== Troponin T (mup-2), Caenorhabditis elegans ==

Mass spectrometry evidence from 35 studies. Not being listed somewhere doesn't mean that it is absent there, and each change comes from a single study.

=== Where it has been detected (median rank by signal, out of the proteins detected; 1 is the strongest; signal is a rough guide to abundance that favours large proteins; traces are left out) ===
- whole organism; no. 120 of 3800 (7 studies, 13 to 470)
- L4 larva; no. 150 of 3800 (2 studies, 100 to 200)
- whole animal; no. 200 of 4300 (5 studies, 43 to 470)
- young adult; no. 190 of 3000 (4 studies, 98 to 520)
- adult worm; no. 200 of 2100 (1 study)
- gravid adult; no. 260 of 3400 (1 study)
- whole body; no. 320 of 4700 (11 studies, middle half 210 to 740)
- whole worm; no. 220 of 1400 (1 study)
- whole body (Caenorhabditis elegans with Salmonella enterica); no. 120 of 320 (1 study)
- dauer larva; no. 470 of 3100 (1 study)
- larva; no. 620 of 3300 (1 study)
- gonad; no. 1300 of 2500 (1 study)

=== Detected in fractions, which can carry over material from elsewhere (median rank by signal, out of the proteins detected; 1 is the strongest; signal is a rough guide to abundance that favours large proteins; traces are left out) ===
- larva, soluble fraction; no. 30 of 790 (1 study)
- L4 larva, mitochondria; no. 130 of 5900 (1 study)
- whole-animal lysate, soluble fraction; no. 400 of 4000 (1 study)
- whole animal, polysomes; no. 730 of 2900 (1 study)

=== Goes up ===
- added Sip1 vs no added chaperone — soluble fraction of lysate from non-synchronized hsp-17 deletion Caenorhabditis elegans heated at 37 °C — 1.5-fold (n=4)
- daf-2(e1370) vs wild type, both at day 15 of adulthood — whole adult C. elegans worms — 1.9-fold (n=4)

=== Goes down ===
- adult day 10 vs adult day 1 — single whole adult Caenorhabditis elegans worms — 1.6-fold (n=10)
- adult day 5 vs adult day 1 — single whole adult Caenorhabditis elegans worms — 1.6-fold (n=11)

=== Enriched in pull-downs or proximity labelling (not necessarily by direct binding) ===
- GCN-1 pull-down vs N2 control — GFP-Trap pull-downs from Caenorhabditis elegans — 2.8-fold (n=3)

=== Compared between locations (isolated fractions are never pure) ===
- gonad vs intestine, tissue pooled from five worms — Caenorhabditis elegans — 9-fold higher (n=4)